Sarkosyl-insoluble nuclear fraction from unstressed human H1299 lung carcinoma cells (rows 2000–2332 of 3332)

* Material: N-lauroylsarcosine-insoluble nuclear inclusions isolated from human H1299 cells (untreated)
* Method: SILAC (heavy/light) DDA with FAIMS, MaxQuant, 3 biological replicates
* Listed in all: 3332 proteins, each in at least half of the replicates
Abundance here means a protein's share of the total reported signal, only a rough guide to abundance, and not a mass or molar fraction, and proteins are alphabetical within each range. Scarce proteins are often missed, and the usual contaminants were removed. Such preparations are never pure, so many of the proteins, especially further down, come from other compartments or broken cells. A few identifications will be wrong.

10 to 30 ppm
Symbol	Accession	Protein	Usual location
AAK1	Q2M2I8	AP2-associated protein kinase 1	cell membrane and membrane
ABCF2	Q9UG63	ATP-binding cassette sub-family F member 2	
ACOT8	O14734	Acyl-coenzyme A thioesterase 8	peroxisome
ACSF2	Q96CM8	Medium-chain acyl-CoA ligase ACSF2, mitochondrial	mitochondrion
ADNP2	Q6IQ32	Activity-dependent neuroprotector homeobox protein 2	nucleus
ADSL	P30566	Adenylosuccinate lyase	
AKR1B1	P15121	Aldo-keto reductase family 1 member B1	cytoplasm
ALDH3A2	P51648	Aldehyde dehydrogenase family 3 member A2	microsome membrane and endoplasmic reticulum
ANKLE2	Q86XL3	Ankyrin repeat and LEM domain-containing protein 2	endoplasmic reticulum
ANKRD52	Q8NB46	Serine/threonine-protein phosphatase 6 regulatory ankyrin repeat subunit C	
ANXA11	P50995	Annexin A11	cytoplasm and melanosome
AP1S1	P61966	AP-1 complex subunit sigma-1A	Golgi and cytoplasmic vesicle membrane
AP3S1	Q92572	AP-3 complex subunit sigma-1	Golgi and cytoplasmic vesicle membrane
AP4M1	O00189	AP-4 complex subunit mu-1	Golgi and early endosome
APPL1	Q9UKG1	DCC-interacting protein 13-alpha	early endosome membrane and nucleus
AQR	O60306	RNA helicase aquarius	nucleus and nucleoplasm
ARF5	P84085	ADP-ribosylation factor 5	Golgi and cytoplasm
ARL1	P40616	ADP-ribosylation factor-like protein 1	Golgi and membrane
ARPC1A	Q92747	Actin-related protein 2/3 complex subunit 1A	cytoplasm and cytoskeleton
ATG4B	Q9Y4P1	Cysteine protease ATG4B	cytoplasm and cytosol
ATP5MK	Q96IX5	ATP synthase F(0) complex subunit k, mitochondrial	mitochondrion
BARD1	Q99728	BRCA1-associated RING domain protein 1	nucleus
BCAR1	P56945	Breast cancer anti-estrogen resistance protein 1	cell junction and focal adhesion
BIRC2	Q13490	Baculoviral IAP repeat-containing protein 2	cytoplasm and nucleus
BLVRA	P53004	Biliverdin reductase A	cytoplasm and cytosol
BRWD1	Q9NSI6	Bromodomain and WD repeat-containing protein 1	cytoplasm and nucleus
C19orf47	Q8N9M1	Uncharacterized protein C19orf47	
CACNA2D1	P54289	Voltage-dependent calcium channel subunit alpha-2/delta-1	membrane and cell membrane
CACTIN	Q8WUQ7	Splicing factor Cactin	nucleus and cytoplasm
CACYBP	Q9HB71	Calcyclin-binding protein	nucleus and cytoplasm
CAPZB	P47756	F-actin-capping protein subunit beta	cytoplasm and cytoskeleton
CCDC71L	Q8N9Z2	Coiled-coil domain-containing protein 71L	
CCNT2	O60583	Cyclin-T2	cytoplasm and perinuclear region
CDC123	O75794	Translation initiation factor eIF2 assembly protein	cytoplasm
CDC16	Q13042	Cell division cycle protein 16 homolog	cytoplasm and cytoskeleton
CDC7	O00311	Cell division cycle 7-related protein kinase	nucleus
CDK2	P24941	Cyclin-dependent kinase 2	cytoplasm and cytoskeleton
CFAP20	Q9Y6A4	Cilia- and flagella-associated protein 20	nucleus and cytoplasm
CIAPIN1	Q6FI81	Anamorsin	cytoplasm and nucleus
CLK3	P49761	Dual specificity protein kinase CLK3	nucleus and cytoplasm
CLPX	O76031	ATP-dependent clpX-like chaperone, mitochondrial	mitochondrion
CLSPN	Q9HAW4	Claspin	nucleus
CNN3/CNN2	Q15417	Calponin-3	
CNOT3	O75175	CCR4-NOT transcription complex subunit 3	cytoplasm and nucleus
COPS7A	Q9UBW8	COP9 signalosome complex subunit 7a	cytoplasm and nucleus
CRNKL1	Q9BZJ0	Crooked neck-like protein 1	nucleus
CSNK1D	P48730	Casein kinase I isoform delta	cytoplasm and nucleus
CTR9	Q6PD62	RNA polymerase-associated protein CTR9 homolog	nucleus
CUL3	Q13618	Cullin-3	nucleus and Golgi
CYRIB	Q9NUQ9	CYFIP-related Rac1 interactor B	membrane and mitochondrion
DHX29	Q7Z478	ATP-dependent RNA helicase DHX29	cytoplasm
DNAJC11	Q9NVH1	DnaJ homolog subfamily C member 11	mitochondrion
DNPEP	Q9ULA0	Aspartyl aminopeptidase	cytoplasm
DPP3	Q9NY33	Dipeptidyl peptidase 3	cytoplasm and cytosol
ECI1	P42126	Enoyl-CoA delta isomerase 1, mitochondrial	mitochondrion
EHD2	Q9NZN4	EH domain-containing protein 2	cell membrane and membrane
EHMT1	Q9H9B1	Histone-lysine N-methyltransferase EHMT1	nucleus and chromosome
EIF2AK4	Q9P2K8	eIF-2-alpha kinase GCN2	cytoplasm
EIF3M	Q7L2H7	Eukaryotic translation initiation factor 3 subunit M	cytoplasm
EIPR1	Q53HC9	EARP and GARP complex-interacting protein 1	Golgi
EMC3	Q9P0I2	ER membrane protein complex subunit 3	endoplasmic reticulum
ERAP1	Q9NZ08	Endoplasmic reticulum aminopeptidase 1	endoplasmic reticulum
ERCC2	P18074	General transcription and DNA repair factor IIH helicase subunit XPD	nucleus and cytoplasm
ERP29	P30040	Endoplasmic reticulum resident protein 29	endoplasmic reticulum and melanosome
ETS1	P14921	Protein C-ets-1	nucleus and cytoplasm
FADS1	O60427	Acyl-CoA (8-3)-desaturase	endoplasmic reticulum and mitochondrion
FAM111A	Q96PZ2	Serine protease FAM111A	nucleus and chromosome
FANCI	Q9NVI1	Fanconi anemia group I protein	nucleus and cytoplasm
FKBP8	Q14318	Peptidyl-prolyl cis-trans isomerase FKBP8	mitochondrion
FNDC3B	Q53EP0	Fibronectin type III domain-containing protein 3B	membrane
GATAD2A	Q86YP4	Transcriptional repressor p66-alpha	nucleus and chromosome
GBF1	Q92538	Golgi-specific brefeldin A-resistance guanine nucleotide exchange factor 1	Golgi and endoplasmic reticulum
GCC1	Q96CN9	GRIP and coiled-coil domain-containing protein 1	cytoplasm and Golgi
GIGYF1	O75420	GRB10-interacting GYF protein 1	
GMPPA	Q96IJ6	Mannose-1-phosphate guanylyltransferase regulatory subunit alpha	cytoplasm
GNE	Q9Y223	Bifunctional UDP-N-acetylglucosamine 2-epimerase/N-acetylmannosamine kinase	cytoplasm and cytosol
GRHPR	Q9UBQ7	Glyoxylate reductase/hydroxypyruvate reductase	
HIF1A/HIF3A	Q16665	Hypoxia-inducible factor 1-alpha	cytoplasm and nucleus
HPCAL1	P37235	Hippocalcin-like protein 1	membrane
HPS3	Q969F9	BLOC-2 complex member HPS3	cytoplasm and cytosol
IER2	Q9BTL4	Immediate early response gene 2 protein	cytoplasm and nucleus
IFT172	Q9UG01	Intraflagellar transport protein 172 homolog	cell projection and cilium
ITPRID2	P28290	Protein ITPRID2	cytoplasm
KDM1A	O60341	Lysine-specific histone demethylase 1A	nucleus and chromosome
KDM2A	Q9Y2K7	Lysine-specific demethylase 2A	nucleus and nucleoplasm
KDM3B	Q7LBC6	Lysine-specific demethylase 3B	nucleus
KIFC1	Q9BW19	Kinesin-like protein KIFC1	nucleus and cytoplasm
KNTC1	P50748	Kinetochore-associated protein 1	cytoplasm and nucleus
LARP4	Q71RC2	La-related protein 4	cytoplasm and stress granule
LGALS7	P47929	Galectin-7	cytoplasm and nucleus
LTN1	O94822	E3 ubiquitin-protein ligase listerin	cytoplasm and cytosol
MAP1S	Q66K74	Microtubule-associated protein 1S	nucleus and cytoplasm
MAP2K3/MAP2K6	P46734	Dual specificity mitogen-activated protein kinase kinase 3	
MARK2	Q7KZI7	Serine/threonine-protein kinase MARK2	cell membrane and cytoplasm
MARK3	A0A7I2V3B9	MAP/microtubule affinity-regulating kinase 3	
MCCC1	Q96RQ3	Methylcrotonoyl-CoA carboxylase subunit alpha, mitochondrial	mitochondrion
MCCC2	Q9HCC0	Methylcrotonoyl-CoA carboxylase beta chain, mitochondrial	mitochondrion
MCM8	Q9UJA3	DNA helicase MCM8	nucleus and chromosome
MCRS1	Q96EZ8	Microspherule protein 1	nucleus and nucleolus
MED6	O75586	Mediator of RNA polymerase II transcription subunit 6	nucleus
MFGE8	Q08431	Lactadherin	membrane and secreted
MGA	Q8IWI9	MAX gene-associated protein	nucleus
MIB2	Q96AX9	E3 ubiquitin-protein ligase MIB2	cytoplasm and endosome
MRI1	Q9BV20	Methylthioribose-1-phosphate isomerase	nucleus and cytoplasm
MRPL1	Q9BYD6	Large ribosomal subunit protein uL1m	mitochondrion
MRPL39	Q9NYK5	Large ribosomal subunit protein mL39	mitochondrion
MRPL4	Q9BYD3	Large ribosomal subunit protein uL4m	mitochondrion
MRPL9	Q9BYD2	Large ribosomal subunit protein bL9m	mitochondrion
MRPS26	Q9BYN8	Small ribosomal subunit protein mS26	mitochondrion
MRPS28	Q9Y2Q9	Small ribosomal subunit protein bS1m	mitochondrion
MTCL2	O94964	Microtubule cross-linking factor 2	cytoplasm and cytoskeleton
MVK	Q03426	Mevalonate kinase	cytoplasm and peroxisome
N4BP2	Q86UW6	NEDD4-binding protein 2	cytoplasm
NAP1L4	Q99733	Nucleosome assembly protein 1-like 4	nucleus and cytoplasm
NBEAL2	Q6ZNJ1	Neurobeachin-like protein 2	endoplasmic reticulum
NCAPG2	Q86XI2	Condensin-2 complex subunit G2	nucleus
NEU3	Q9UQ49	Sialidase-3	cell membrane and membrane
NFIC	P08651	Nuclear factor 1 C-type	nucleus
NIT1	Q86X76	Deaminated glutathione amidase	mitochondrion and cytoplasm
NMT1	P30419	Glycylpeptide N-tetradecanoyltransferase 1	cytoplasm and cytosol
NSD1	Q96L73	Histone-lysine N-methyltransferase, H3 lysine-36 specific	nucleus and chromosome
OSBPL10	Q9BXB5	Oxysterol-binding protein-related protein 10	cytoplasm and cytoskeleton
OTUD6B	Q8N6M0	Deubiquitinase OTUD6B	
PACSIN3	Q9UKS6	Protein kinase C and casein kinase substrate in neurons protein 3	cytoplasm and cell membrane
PAPSS2	O95340	Bifunctional 3'-phosphoadenosine 5'-phosphosulfate synthase 2	
PCBD1	P61457	Pterin-4-alpha-carbinolamine dehydratase	cytoplasm and nucleus
PEBP1	P30086	Phosphatidylethanolamine-binding protein 1	cytoplasm
PEX6	Q13608	Peroxisomal ATPase PEX6	cytoplasm and cytosol
PFAS	O15067	Phosphoribosylformylglycinamidine synthase	cytoplasm
PGLS	O95336	6-phosphogluconolactonase	cytoplasm
PHLDA2	Q53GA4	Pleckstrin homology-like domain family A member 2	cytoplasm and membrane
PHLDB2	Q86SQ0	Pleckstrin homology-like domain family B member 2	cytoplasm and cell cortex
PIAS1	O75925	E3 SUMO-protein ligase PIAS1	nucleus and pml body
PLCG1	P19174	1-phosphatidylinositol 4,5-bisphosphate phosphodiesterase gamma-1	cell projection and lamellipodium
PLEKHG4	Q58EX7	Puratrophin-1	
PMPCB	O75439	Mitochondrial-processing peptidase subunit beta	mitochondrion
PNPLA6	Q8IY17	Patatin-like phospholipase domain-containing protein 6	endoplasmic reticulum
PNPO	Q9NVS9	Pyridoxine-5'-phosphate oxidase	
POGZ	Q7Z3K3	Pogo transposable element with ZNF domain	nucleus and chromosome
POLA2	Q14181	DNA polymerase alpha subunit B	nucleus
POLR3A	O14802	DNA-directed RNA polymerase III subunit RPC1	nucleus and cytoplasm
POLR3B	Q9NW08	DNA-directed RNA polymerase III subunit RPC2	nucleus and cytoplasm
POMP	Q9Y244	Proteasome maturation protein	cytoplasm and cytosol
PPHLN1	Q8NEY8	Periphilin-1	nucleus and cytoplasm
PPIL1	Q9Y3C6	Peptidyl-prolyl cis-trans isomerase-like 1	nucleus
PPP4R1	Q8TF05	Serine/threonine-protein phosphatase 4 regulatory subunit 1	
PRKCI	P41743	Protein kinase C iota type	cytoplasm and membrane
PSMD4	P55036	26S proteasome non-ATPase regulatory subunit 4	
PSMG2	Q969U7	Proteasome assembly chaperone 2	nucleus
PSMG3	Q9BT73	Proteasome assembly chaperone 3	
PWWP3A	Q2TAK8	PWWP domain-containing DNA repair factor 3A	nucleus
RAPGEF6	Q8TEU7	Rap guanine nucleotide exchange factor 6	cytoplasm and cell membrane
RBBP6	Q7Z6E9	E3 ubiquitin-protein ligase RBBP6	nucleus and nucleolus
RBM42	Q9BTD8	RNA-binding protein 42	nucleus and cytoplasm
RER1	O15258	Protein RER1	Golgi
RGPD5	Q99666	RANBP2-like and GRIP domain-containing protein 5/6	cytoplasm
RIC8A	Q9NPQ8	Chaperone Ric-8A	cytoplasm and cell cortex
RMND1	Q9NWS8	Required for meiotic nuclear division protein 1 homolog	mitochondrion
RO60	P10155	RNA-binding protein RO60	cytoplasm
RPA3	P35244	Replication protein A 14 kDa subunit	nucleus
RPP40	O75818	Ribonuclease P protein subunit p40	nucleus and nucleolus
RPRD1A	Q96P16	Regulation of nuclear pre-mRNA domain-containing protein 1A	nucleus
RPS6KA3	P51812	Ribosomal protein S6 kinase alpha-3	nucleus and cytoplasm
RTL8C	A6ZKI3	Retrotransposon Gag-like protein 8C	
RUFY2	Q8WXA3	RUN and FYVE domain-containing protein 2	nucleus
SCYL1	Q96KG9	N-terminal kinase-like protein	cytoplasm and cytoskeleton
SDF4	Q9BRK5	45 kDa calcium-binding protein	Golgi and cytoplasm
SDHB	P21912	Succinate dehydrogenase [ubiquinone] iron-sulfur subunit, mitochondrial	mitochondrion
SEC14L1	Q92503	SEC14-like protein 1	cytoplasm and Golgi
SEC61B	P60468	Protein transport protein Sec61 subunit beta	endoplasmic reticulum
SERINC1	Q9NRX5	Serine incorporator 1	endoplasmic reticulum
SH3GLB1	Q9Y371	Endophilin-B1	cytoplasm and Golgi
SIN3A	Q96ST3	Paired amphipathic helix protein Sin3a	nucleus and nucleolus
SLC25A22/SLC25A18	Q9H936	Mitochondrial glutamate carrier 1	mitochondrion
SLFN5	Q08AF3	Schlafen family member 5	
SMARCB1	Q12824	SWI/SNF-related matrix-associated actin-dependent regulator of chromatin subfamily B member 1	nucleus
SMURF2	Q9HAU4	E3 ubiquitin-protein ligase SMURF2	nucleus and cytoplasm
SNAPC1	Q16533	snRNA-activating protein complex subunit 1	nucleus
SNTB2	Q13425	Beta-2-syntrophin	membrane and cytoplasmic vesicle
SNX17	Q15036	Sorting nexin-17	cytoplasm and early endosome
SORD	Q00796	Sorbitol dehydrogenase	mitochondrion and cell projection
SPART	Q8N0X7	Spartin	cytoplasm and midbody
SPICE1	Q8N0Z3	Spindle and centriole-associated protein 1	cytoplasm and cytoskeleton
SPRYD7	Q5W111	SPRY domain-containing protein 7	
SRPRB	Q9Y5M8	Signal recognition particle receptor subunit beta	endoplasmic reticulum
STYXL1	Q9Y6J8	Serine/threonine/tyrosine-interacting-like protein 1	mitochondrion
TAF1C	Q15572	TATA box-binding protein-associated factor RNA polymerase I subunit C	nucleus and nucleolus
TANC1	Q9C0D5	Protein TANC1	postsynaptic density
TARS2	Q9BW92	Threonine--tRNA ligase, mitochondrial	mitochondrion
TBCA	O75347	Tubulin-specific chaperone A	cytoplasm and cytoskeleton
TBKBP1	A7MCY6	TANK-binding kinase 1-binding protein 1	
TCAF1	Q9Y4C2	TRPM8 channel-associated factor 1	cell membrane
TFCP2/UBP1	Q12800	Alpha-globin transcription factor CP2	nucleus
TFG	Q92734	Protein TFG	endoplasmic reticulum
TFIP11	Q9UBB9	Tuftelin-interacting protein 11	cytoplasm and nucleus
THOC3	Q96J01	THO complex subunit 3	nucleus
TMEM131	Q92545	Transmembrane protein 131	membrane
TRAPPC8	Q9Y2L5	Trafficking protein particle complex subunit 8	Golgi
TRO	Q12816	Trophinin	
TSC1	Q92574	Hamartin	lysosome and cytoplasm
TSC2	P49815	Tuberin	lysosome and cytoplasm
TSG101	Q99816	Tumor susceptibility gene 101 protein	cytoplasm and early endosome membrane
TSN	Q15631	Translin	cytoplasm and nucleus
TTC21B	Q7Z4L5	Tetratricopeptide repeat protein 21B	cytoplasm and cytoskeleton
TTC27	Q6P3X3	Tetratricopeptide repeat protein 27	
TUBGCP2	Q9BSJ2	Gamma-tubulin complex component 2	cytoplasm and cytoskeleton
UBE3C	Q15386	Ubiquitin-protein ligase E3C	
UBQLN2	Q9UHD9	Ubiquilin-2	cytoplasm and nucleus
UFD1	Q92890	Ubiquitin recognition factor in ER-associated degradation protein 1	nucleus and cytoplasm
UGP2	Q16851	UTP--glucose-1-phosphate uridylyltransferase	cytoplasm
USP11	P51784	Ubiquitin carboxyl-terminal hydrolase 11	nucleus and cytoplasm
VAPA	Q9P0L0	Vesicle-associated membrane protein-associated protein A	endoplasmic reticulum and cell membrane
VPS16	Q9H269	Vacuolar protein sorting-associated protein 16 homolog	late endosome membrane and lysosome
WDR11	Q9BZH6	WD repeat-containing protein 11	cytoplasm and cytoskeleton
XRCC3	O43542	DNA repair protein XRCC3	nucleus and cytoplasm
YPEL5	P62699	Protein yippee-like 5	nucleus and cytoplasm
ZFYVE1	Q9HBF4	Zinc finger FYVE domain-containing protein 1	Golgi and endoplasmic reticulum
ZNF318	Q5VUA4	Zinc finger protein 318	nucleus
ZW10	O43264	Centromere/kinetochore protein zw10 homolog	cytoplasm and endoplasmic reticulum

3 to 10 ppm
Gene	Accession	Name	Usual location
AKR7A2	O43488	Aflatoxin B1 aldehyde reductase member 2	mitochondrion and Golgi
ALKBH6	Q3KRA9	Probable RNA/DNA demethylase ALKBH6	cytoplasm and nucleus
AMBRA1	Q9C0C7	Activating molecule in BECN1-regulated autophagy protein 1	endoplasmic reticulum and cytoplasm
ANKIB1	Q9P2G1	Ankyrin repeat and IBR domain-containing protein 1	
ANP32A/ANP32D/ANP32CP	P39687	Acidic leucine-rich nuclear phosphoprotein 32 family member A	nucleus and cytoplasm
ASPSCR1	Q9BZE9	Tether containing UBX domain for GLUT4	endomembrane system and endoplasmic reticulum
ATG16L1	Q676U5	Autophagy-related protein 16-1	cytoplasm and preautophagosomal structure membrane
ATXN10	Q9UBB4	Ataxin-10	cytoplasm and perinuclear region
AVL9	Q8NBF6	Late secretory pathway protein AVL9 homolog	recycling endosome and membrane
BTN2A1	Q7KYR7	Butyrophilin subfamily 2 member A1	membrane
BTRC	Q9Y297	F-box/WD repeat-containing protein 1A	cytoplasm and nucleus
CALCOCO1	Q9P1Z2	Calcium-binding and coiled-coil domain-containing protein 1	cytoplasm and nucleus
CAPN15	O75808	Calpain-15	
CCNL1	Q9UK58	Cyclin-L1	nucleus and nucleoplasm
CDC20	Q12834	Cell division cycle protein 20 homolog	cytoplasm and cytoskeleton
CDKAL1	Q5VV42	Threonylcarbamoyladenosine tRNA methylthiotransferase	endoplasmic reticulum
CEP95	Q96GE4	Centrosomal protein of 95 kDa	cytoplasm and cytoskeleton
CKAP2L	Q8IYA6	Cytoskeleton-associated protein 2-like	cytoplasm and cytoskeleton
CLPP	Q16740	ATP-dependent Clp protease proteolytic subunit, mitochondrial	mitochondrion
COPG2	Q9UBF2	Coatomer subunit gamma-2	cytoplasm and cytosol
COPS2	P61201	COP9 signalosome complex subunit 2	cytoplasm and nucleus
COQ8B	Q96D53	Atypical kinase COQ8B, mitochondrial	mitochondrion and cytoplasm
CRYZ	Q08257	Quinone oxidoreductase	cytoplasm
CSNK2A2	P19784	Casein kinase II subunit alpha'	nucleus and cytoplasm
CSPP1	Q1MSJ5	Centrosome and spindle pole-associated protein 1	cytoplasm and cytoskeleton
DARS2	Q6PI48	Aspartate--tRNA ligase, mitochondrial	mitochondrion
DCTN2	Q13561	Dynactin subunit 2	cytoplasm and cytoskeleton
DGUOK	Q16854	Deoxyguanosine kinase, mitochondrial	mitochondrion
DNAJA2	O60884	DnaJ homolog subfamily A member 2	membrane
DPP9	Q86TI2	Dipeptidyl peptidase 9	cytoplasm and cytosol
DVL2	O14641	Segment polarity protein dishevelled homolog DVL-2	cell membrane and cytoplasm
EIF2B4	Q9UI10	Translation initiation factor eIF2B subunit delta	cytoplasm and cytosol
EIF4B	P23588	Eukaryotic translation initiation factor 4B	
ERF	P50548	ETS domain-containing transcription factor ERF	nucleus
FAM133B/FAM133A	Q5BKY9	Protein FAM133B	
FH	P07954	Fumarate hydratase, mitochondrial	mitochondrion and cytoplasm
FIG4	Q92562	Polyphosphoinositide phosphatase	endosome membrane
GIT2	Q14161	ARF GTPase-activating protein GIT2	
GLDC	P23378	Glycine dehydrogenase (decarboxylating), mitochondrial	mitochondrion
GPS1	Q13098	COP9 signalosome complex subunit 1	cytoplasm and nucleus
HAX1	O00165	HCLS1-associated protein X-1	mitochondrion and endoplasmic reticulum
HDAC7	Q8WUI4	Histone deacetylase 7	nucleus and cytoplasm
INTS13	Q9NVM9	Integrator complex subunit 13	nucleus and cytoplasm
INTS4	Q96HW7	Integrator complex subunit 4	nucleus and cytoplasm
IPO9	Q96P70	Importin-9	cytoplasm and nucleus
IRAK2	O43187	Interleukin-1 receptor-associated kinase-like 2	
JAK1	P23458	Tyrosine-protein kinase JAK1	endomembrane system
KIAA1671	Q9BY89	Uncharacterized protein KIAA1671	
KIF20B	Q96Q89	Kinesin-like protein KIF20B	nucleus and cytoplasm
KIRREL1	Q96J84	Kin of IRRE-like protein 1	cell membrane
KNL1	Q8NG31	Outer kinetochore KNL1 complex subunit KNL1	nucleus and chromosome
LRRC8A	Q8IWT6	Volume-regulated anion channel subunit LRRC8A	cell membrane and lysosome
MAGEA12	P43365	Melanoma-associated antigen 12	
MCTS1/MCTS2	Q9ULC4	Malignant T-cell-amplified sequence 1	cytoplasm
MDC1	Q14676	Mediator of DNA damage checkpoint protein 1	nucleus and chromosome
MEAK7	Q6P9B6	MTOR-associated protein MEAK7	membrane and cytoplasm
MMTAG2	Q9BU76	Multiple myeloma tumor-associated protein 2	
MRM2	Q9UI43	rRNA methyltransferase 2, mitochondrial	mitochondrion
MRPL49	Q13405	Large ribosomal subunit protein mL49	mitochondrion
MRPL50	Q8N5N7	Large ribosomal subunit protein mL50	mitochondrion
MT-ND4	P03905	NADH-ubiquinone oxidoreductase chain 4	mitochondrion
MYO6	Q9UM54	Unconventional myosin-VI	Golgi and nucleus
NASP	P49321	Nuclear autoantigenic sperm protein	cytoplasm and nucleus
NDUFA8	P51970	NADH dehydrogenase [ubiquinone] 1 alpha subcomplex subunit 8	mitochondrion
NEU1	Q99519	Sialidase-1	lysosome and cell membrane
NFKB1	P19838	Nuclear factor NF-kappa-B p105 subunit	cytoplasm and nucleus
NSUN4	Q96CB9	5-cytosine rRNA methyltransferase NSUN4	mitochondrion
OCC1	Q8TAD7	Overexpressed in colon carcinoma 1 protein	
ODF2	Q5BJF6	Outer dense fiber protein 2	cytoplasm and cytoskeleton
ORC2	Q13416	Origin recognition complex subunit 2	nucleus
OXCT1	P55809	Succinyl-CoA:3-ketoacid coenzyme A transferase 1, mitochondrial	mitochondrion
PMVK	Q15126	Phosphomevalonate kinase	cytoplasm and cytosol
POFUT1	Q9H488	GDP-fucose protein O-fucosyltransferase 1	endoplasmic reticulum
PRDX2	P32119	Peroxiredoxin-2	cytoplasm
PRKD2	Q9BZL6	Serine/threonine-protein kinase D2	cytoplasm and cell membrane
PRR11	Q96HE9	Proline-rich protein 11	cytoplasm and nucleus
PTBP3	O95758	Polypyrimidine tract-binding protein 3	
PTPN1	P18031	Tyrosine-protein phosphatase non-receptor type 1	endoplasmic reticulum
PTPN2	P17706	Tyrosine-protein phosphatase non-receptor type 2	endoplasmic reticulum and nucleus
PTPRK	Q15262	Receptor-type tyrosine-protein phosphatase kappa	cell junction and adherens junction
PYCR2	Q96C36	Pyrroline-5-carboxylate reductase 2	cytoplasm and mitochondrion
RAB12	Q6IQ22	Ras-related protein Rab-12	recycling endosome membrane and lysosome
RAB3GAP1	Q15042	Rab3 GTPase-activating protein catalytic subunit	cytoplasm and endoplasmic reticulum
RB1CC1	Q8TDY2	RB1-inducible coiled-coil protein 1	nucleus and cytoplasm
RBM6	P78332	RNA-binding protein 6	nucleus
RPS6KA4	O75676	Ribosomal protein S6 kinase alpha-4	nucleus
SARNP	P82979	SAP domain-containing ribonucleoprotein	nucleus
SEC23A	Q15436	Protein transport protein Sec23A	cytoplasmic vesicle and copii-coated vesicle membrane
SLC25A4	P12235	ADP/ATP translocase 1	mitochondrion and membrane
SMAD3	P84022	Mothers against decapentaplegic homolog 3	cytoplasm and nucleus
SMURF1	Q9HCE7	E3 ubiquitin-protein ligase SMURF1	cytoplasm and cell membrane
STK38L	Q9Y2H1	Serine/threonine-protein kinase 38-like	cytoplasm and cytoskeleton
STX4	Q12846	Syntaxin-4	cell membrane and cell projection
STXBP3	O00186	Syntaxin-binding protein 3	cytoplasm and cytosol
TIMM23/TIMM23B	O14925	Mitochondrial import inner membrane translocase subunit Tim23	mitochondrion
TMED9	Q9BVK6	Transmembrane emp24 domain-containing protein 9	endoplasmic reticulum and Golgi
TPM2/TPM1	P07951	Tropomyosin beta chain	cytoplasm and cytoskeleton
TPR	P12270	Nucleoprotein TPR	nucleus and nuclear pore complex
TPT1	P13693	Translationally-controlled tumor protein	cytoplasm
TRIM32	Q13049	E3 ubiquitin-protein ligase TRIM32	cytoplasm and mitochondrion
TRIO	O75962	Triple functional domain protein	cytoplasm and cell projection
TRRAP	Q9Y4A5	Transformation/transcription domain-associated protein	nucleus
TTC8	Q8TAM2	Tetratricopeptide repeat protein 8	cytoplasm and cytoskeleton
UBASH3B	Q8TF42	Ubiquitin-associated and SH3 domain-containing protein B	cytoplasm and nucleus
UBE2M	P61081	NEDD8-conjugating enzyme Ubc12	
UBR1	Q8IWV7	E3 ubiquitin-protein ligase UBR1	cytoplasm and cytosol
UQCC1	Q9NVA1	Ubiquinol-cytochrome c reductase complex assembly factor 1	mitochondrion and cytoplasmic vesicle
VAT1	Q99536	Synaptic vesicle membrane protein VAT-1 homolog	cytoplasm and mitochondrion
VPS11	Q9H270	Vacuolar protein sorting-associated protein 11 homolog	endosome and late endosome membrane
WDR70	Q9NW82	WD repeat-containing protein 70	
XPO4	Q9C0E2	Exportin-4	cytoplasm and nucleus
YIPF4	Q9BSR8	Protein YIPF4	Golgi
YRDC	Q86U90	Threonylcarbamoyl-AMP synthase	cytoplasm and mitochondrion
ZWINT	O95229	Outer kinetochore KNL1 complex subunit ZWINT	nucleus and chromosome